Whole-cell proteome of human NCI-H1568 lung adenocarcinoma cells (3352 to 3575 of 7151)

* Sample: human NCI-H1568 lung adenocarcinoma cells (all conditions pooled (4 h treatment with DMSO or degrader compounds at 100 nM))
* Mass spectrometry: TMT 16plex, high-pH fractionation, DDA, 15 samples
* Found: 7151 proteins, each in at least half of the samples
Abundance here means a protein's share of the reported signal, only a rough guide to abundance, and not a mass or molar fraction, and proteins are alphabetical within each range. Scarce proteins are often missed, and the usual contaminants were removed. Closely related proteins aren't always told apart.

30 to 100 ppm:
Symbol	Accession	Description
AAR2	Q9Y312	Protein AAR2 homolog
ABCB7	O75027	Iron-sulfur clusters transporter ABCB7, mitochondrial
ACAA1	P09110	3-ketoacyl-CoA thiolase, peroxisomal
ACOT8	O14734	Acyl-coenzyme A thioesterase 8
ADGRE5	P48960	Adhesion G protein-coupled receptor E5
AFAP1L2	Q8N4X5	Actin filament-associated protein 1-like 2
AFG2B	Q9BVQ7	ATPase family gene 2 protein homolog B
AIFM2	Q9BRQ8	Ferroptosis suppressor protein 1
ALG13	Q9NP73	UDP-N-acetylglucosamine transferase subunit ALG13
ANKRD50	Q9ULJ7	Ankyrin repeat domain-containing protein 50
ANXA9	O76027	Annexin A9
APOBEC3B	Q9UH17	DNA dC->dU-editing enzyme APOBEC-3B
APOOL	Q6UXV4	MICOS complex subunit MIC27
ARFIP2	P53365	Arfaptin-2
ARHGAP10	A1A4S6	Rho GTPase-activating protein 10
ARPC5L	Q9BPX5	Actin-related protein 2/3 complex subunit 5-like protein
ATP6AP2	O75787	Renin receptor
BOLA2	Q9H3K6	BolA-like protein 2
C17orf75	Q9HAS0	Protein Njmu-R1
C6orf132	Q5T0Z8	Uncharacterized protein C6orf132
CAB39L	Q9H9S4	Calcium-binding protein 39-like
CBFB	Q13951	Core-binding factor subunit beta
CCDC51	Q96ER9	Mitochondrial potassium channel
CCNB1	P14635	G2/mitotic-specific cyclin-B1
CD109	Q6YHK3	CD109 antigen
CENPC	Q03188	Centromere protein C
CEP170B	Q9Y4F5	Centrosomal protein of 170 kDa protein B
CHAF1A	Q13111	Chromatin assembly factor 1 subunit A
CHCHD2/CHCHD2P9	Q9Y6H1	Coiled-coil-helix-coiled-coil-helix domain-containing protein 2
CHCHD4	Q8N4Q1	Mitochondrial intermembrane space import and assembly protein 40
CHD2	O14647	Chromodomain-helicase-DNA-binding protein 2
CHEK1	O14757	Serine/threonine-protein kinase Chk1
CHP1	Q99653	Calcineurin B homologous protein 1
CISD1	Q9NZ45	CDGSH iron-sulfur domain-containing protein 1
CKS1B	P61024	Cyclin-dependent kinases regulatory subunit 1
COG6	Q9Y2V7	Conserved oligomeric Golgi complex subunit 6
COIL	P38432	Coilin
COPS7A	Q9UBW8	COP9 signalosome complex subunit 7a
COPZ1	P61923	Coatomer subunit zeta-1
CRELD2	Q6UXH1	Protein disulfide isomerase CRELD2
CRIP2	P52943	Cysteine-rich protein 2
CTDP1	Q9Y5B0	RNA polymerase II subunit A C-terminal domain phosphatase
CWC15	Q9P013	Spliceosome-associated protein CWC15 homolog
CWF19L2	Q2TBE0	CWF19-like protein 2
DCAF11	Q8TEB1	DDB1- and CUL4-associated factor 11
DCUN1D5	Q9BTE7	DCN1-like protein 5
DDRGK1	Q96HY6	DDRGK domain-containing protein 1
DDX39A	O00148	ATP-dependent RNA helicase DDX39A
DDX49	Q9Y6V7	Probable ATP-dependent RNA helicase DDX49
DDX59	Q5T1V6	Probable ATP-dependent RNA helicase DDX59
DNAAF10	Q96MX6	Dynein axonemal assembly factor 10
DNAJC21	Q5F1R6	DnaJ homolog subfamily C member 21
DPP7	Q9UHL4	Dipeptidyl peptidase 2
EED	O75530	Polycomb protein EED
EIF2B2	P49770	Translation initiation factor eIF2B subunit beta
EIF2D	P41214	Eukaryotic translation initiation factor 2D
EMC3	Q9P0I2	ER membrane protein complex subunit 3
EMC7	Q9NPA0	Endoplasmic reticulum membrane protein complex subunit 7
EPB41L5	Q9HCM4	Band 4.1-like protein 5
EPHB2	P29323	Ephrin type-B receptor 2
EXD2	Q9NVH0	Exonuclease 3'-5' domain-containing protein 2
EXT2	Q93063	Exostosin-2
FAHD2A/FAHD2B	Q96GK7	Oxaloacetate tautomerase FAHD2A, mitochondrial
FAM162A	Q96A26	Protein FAM162A
FDXR	P22570	NADPH:adrenodoxin oxidoreductase, mitochondrial
FRMD6	Q96NE9	FERM domain-containing protein 6
FYTTD1	Q96QD9	UAP56-interacting factor
GIT1	Q9Y2X7	ARF GTPase-activating protein GIT1
GLT8D1	Q68CQ7	Glycosyltransferase 8 domain-containing protein 1
GOLM2	Q6P4E1	Protein GOLM2
GPATCH1	Q9BRR8	G patch domain-containing protein 1
GPC1	P35052	Glypican-1
GTF2E1	P29083	General transcription factor IIE subunit 1
GTF2H4	Q92759	General transcription factor IIH subunit 4
GTPBP10	A4D1E9	GTP-binding protein 10
GYG1	P46976	Glycogenin-1
HDHD5	Q9BXW7	Haloacid dehalogenase-like hydrolase domain-containing 5
HERC1	Q15751	Probable E3 ubiquitin-protein ligase HERC1
HERC5	Q9UII4	E3 ISG15--protein ligase HERC5
HIBADH	P31937	3-hydroxyisobutyrate dehydrogenase, mitochondrial
HMMR	O75330	Hyaluronan mediated motility receptor
HOMER3	Q9NSC5	Homer protein homolog 3
HSPA13	P48723	Heat shock 70 kDa protein 13
HUS1	O60921	Checkpoint protein HUS1
HYCC1	Q9BYI3	Hyccin
ITPKC	Q96DU7	Inositol-trisphosphate 3-kinase C
KDM3A	Q9Y4C1	Lysine-specific demethylase 3A
KIF20A	O95235	Kinesin-like protein KIF20A
LIMD1	Q9UGP4	LIM domain-containing protein 1
LPCAT2	Q7L5N7	Lysophosphatidylcholine acyltransferase 2
LRRC8C	Q8TDW0	Volume-regulated anion channel subunit LRRC8C
LRRC8E	Q6NSJ5	Volume-regulated anion channel subunit LRRC8E
LRRFIP2	Q9Y608	Leucine-rich repeat flightless-interacting protein 2
LSR	Q86X29	Lipolysis-stimulated lipoprotein receptor
MAP2K2	P36507	Dual specificity mitogen-activated protein kinase kinase 2
MAPK8	P45983	Mitogen-activated protein kinase 8
MAPRE3	Q9UPY8	Microtubule-associated protein RP/EB family member 3
MAVS	Q7Z434	Mitochondrial antiviral-signaling protein
MB21D2	Q8IYB1	Nucleotidyltransferase MB21D2
MED16	Q9Y2X0	Mediator of RNA polymerase II transcription subunit 16
MET	P08581	Hepatocyte growth factor receptor
MFAP1	P55081	Microfibrillar-associated protein 1
MGA	Q8IWI9	MAX gene-associated protein
MGST1	P10620	Microsomal glutathione S-transferase 1
MICOS13	Q5XKP0	MICOS complex subunit MIC13
MLKL	Q8NB16	Mixed lineage kinase domain-like protein
MRPL44	Q9H9J2	Large ribosomal subunit protein mL44
MRPS10	P82664	Small ribosomal subunit protein uS10m
MRPS18B	Q9Y676	Small ribosomal subunit protein mS40
MRPS35	P82673	Small ribosomal subunit protein mS35
MSRA	Q9UJ68	Mitochondrial peptide methionine sulfoxide reductase
MTHFD2	P13995	Bifunctional methylenetetrahydrofolate dehydrogenase/cyclohydrolase, mitochondrial
MTMR12	Q9C0I1	Myotubularin-related protein 12
MTSS2	Q765P7	Protein MTSS 2
MYD88	Q99836	Myeloid differentiation primary response protein MyD88
MYO5B	Q9ULV0	Unconventional myosin-Vb
NACC1	Q96RE7	Nucleus accumbens-associated protein 1
NDRG3	Q9UGV2	Protein NDRG3
NDUFA13	Q9P0J0	NADH dehydrogenase [ubiquinone] 1 alpha subcomplex subunit 13
NDUFA5	Q16718	NADH dehydrogenase [ubiquinone] 1 alpha subcomplex subunit 5
NDUFA8	P51970	NADH dehydrogenase [ubiquinone] 1 alpha subcomplex subunit 8
NEDD1	Q8NHV4	Protein NEDD1
NFATC2	Q13469	Nuclear factor of activated T-cells, cytoplasmic 2
NFU1	Q9UMS0	NFU1 iron-sulfur cluster scaffold homolog, mitochondrial
NR2F6	P10588	Nuclear receptor subfamily 2 group F member 6
NRDE2	Q9H7Z3	Nuclear exosome regulator NRDE2
NT5C	Q8TCD5	5'(3')-deoxyribonucleotidase, cytosolic type
NUDT19	A8MXV4	Acyl-coenzyme A diphosphatase NUDT19
ODR4	Q5SWX8	Protein odr-4 homolog
ORC2	Q13416	Origin recognition complex subunit 2
ORC5	O43913	Origin recognition complex subunit 5
OSBPL2	Q9H1P3	Oxysterol-binding protein-related protein 2
PARD3	Q8TEW0	Partitioning defective 3 homolog
PDCD2	Q16342	Programmed cell death protein 2
PEX14	O75381	Peroxisomal membrane protein PEX14
PHF5A	Q7RTV0	PHD finger-like domain-containing protein 5A
PHKG2	P15735	Phosphorylase b kinase gamma catalytic chain, liver/testis isoform
PHLDA1	Q8WV24	Pleckstrin homology-like domain family A member 1
PISD	Q9UG56	Phosphatidylserine decarboxylase proenzyme, mitochondrial
PLBD1	Q6P4A8	Phospholipase B-like 1
PLIN2	Q99541	Perilipin-2
PLK1	P53350	Serine/threonine-protein kinase PLK1
PLSCR1	O15162	Phospholipid scramblase 1
POLA2	Q14181	DNA polymerase alpha subunit B
POLDIP2	Q9Y2S7	Polymerase delta-interacting protein 2
POLR2H	P52434	DNA-directed RNA polymerases I, II, and III subunit RPABC3
PPP1R21	Q6ZMI0	Protein phosphatase 1 regulatory subunit 21
PPP1R9A	Q9ULJ8	Neurabin-1
PSMF1	Q92530	Proteasome inhibitor PI31 subunit
PTK2B	Q14289	Protein-tyrosine kinase 2-beta
PTPN9	P43378	Tyrosine-protein phosphatase non-receptor type 9
QTRT2	Q9H974	Queuine tRNA-ribosyltransferase accessory subunit 2
RABGEF1	Q9UJ41	Rab5 GDP/GTP exchange factor
RAF1	P04049	RAF proto-oncogene serine/threonine-protein kinase
RANBP10	Q6VN20	Ran-binding protein 10
RAP2B	P61225	Ras-related protein Rap-2b
RBM42	Q9BTD8	RNA-binding protein 42
RBM45	Q8IUH3	RNA-binding protein 45
RELCH	Q9P260	RAB11-binding protein RELCH
RHOT2	Q8IXI1	Mitochondrial Rho GTPase 2
RIOK1	Q9BRS2	Serine/threonine-protein kinase RIO1
RPA3	P35244	Replication protein A 14 kDa subunit
RPE	Q96AT9	Ribulose-phosphate 3-epimerase
RPL27A	P46776	Large ribosomal subunit protein uL15
RPLP1	P05386	Large ribosomal subunit protein P1
RRP8	O43159	Ribosomal RNA-processing protein 8
RSBN1	Q5VWQ0	Lysine-specific demethylase 9
SAMD9	Q5K651	Sterile alpha motif domain-containing protein 9
SCAMP3	O14828	Secretory carrier-associated membrane protein 3
SEC11C	Q9BY50	Signal peptidase complex catalytic subunit SEC11C
SEMA4B	Q9NPR2	Semaphorin-4B
SERINC3	Q13530	Serine incorporator 3
SERPINB8	P50452	Serpin B8
SETD7	Q8WTS6	Histone-lysine N-methyltransferase SETD7
SETX	Q7Z333	Probable helicase senataxin
SLC25A12	O75746	Electrogenic aspartate/glutamate antiporter SLC25A12, mitochondrial
SLC33A1	O00400	Acetyl-coenzyme A transporter 1
SMAP1	Q8IYB5	Stromal membrane-associated protein 1
SMYD5	Q6GMV2	Protein-lysine N-trimethyltransferase SMYD5
SNX3	O60493	Sorting nexin-3
SNX8	Q9Y5X2	Sorting nexin-8
SPIN1	Q9Y657	Spindlin-1
SQLE	Q14534	Squalene monooxygenase
SRGAP2/SRGAP2B	O75044	SLIT-ROBO Rho GTPase-activating protein 2
SSU72	Q9NP77	RNA polymerase II subunit A C-terminal domain phosphatase SSU72
ST14	Q9Y5Y6	Suppressor of tumorigenicity 14 protein
STARD13	Q9Y3M8	StAR-related lipid transfer protein 13
STARD7	Q9NQZ5	StAR-related lipid transfer protein 7, mitochondrial
SUN2	Q9UH99	SUN domain-containing protein 2
SUZ12	Q15022	Polycomb protein SUZ12
SYNPO2	Q9UMS6	Synaptopodin-2
TASOR2	Q5VWN6	Protein TASOR 2
TBC1D10B	Q4KMP7	TBC1 domain family member 10B
TBC1D17	Q9HA65	TBC1 domain family member 17
TBC1D23	Q9NUY8	TBC1 domain family member 23
TBCC	Q15814	Tubulin-specific chaperone C
TERF2	Q15554	Telomeric repeat-binding factor 2
TFAP2C	Q92754	Transcription factor AP-2 gamma
TFCP2	Q12800	Alpha-globin transcription factor CP2
THADA	Q6YHU6	tRNA (32-2'-O)-methyltransferase regulator THADA
TJAP1	Q5JTD0	Tight junction-associated protein 1
TMED3	Q9Y3Q3	Transmembrane emp24 domain-containing protein 3
TMEM126A	Q9H061	Transmembrane protein 126A
TMEM209	Q96SK2	Transmembrane protein 209
TOPBP1	Q92547	DNA topoisomerase 2-binding protein 1
TRAPPC4	Q9Y296	Trafficking protein particle complex subunit 4
TRAPPC9	Q96Q05	Trafficking protein particle complex subunit 9
TRIM5	Q9C035	Tripartite motif-containing protein 5
TRIM56	Q9BRZ2	E3 ubiquitin-protein ligase TRIM56
TXNDC9	O14530	Thioredoxin domain-containing protein 9
TYMS	P04818	Thymidylate synthase
UBE2H	P62256	Ubiquitin-conjugating enzyme E2 H
UBE2R2	Q712K3	Ubiquitin-conjugating enzyme E2 R2
UBE2S	Q16763	Ubiquitin-conjugating enzyme E2 S
UBE2T	Q9NPD8	Ubiquitin-conjugating enzyme E2 T
UCK2	Q9BZX2	Uridine-cytidine kinase 2
UCKL1	Q9NWZ5	Uridine-cytidine kinase-like 1
UQCRQ	O14949	Cytochrome b-c1 complex subunit 8
USP13	Q92995	Ubiquitin carboxyl-terminal hydrolase 13
VAMP8	Q9BV40	Vesicle-associated membrane protein 8
VPS25	Q9BRG1	Vacuolar protein-sorting-associated protein 25
WIPI2	Q9Y4P8	WD repeat domain phosphoinositide-interacting protein 2
ZNF281	Q9Y2X9	Zinc finger protein 281
ZNF609	O15014	Zinc finger protein 609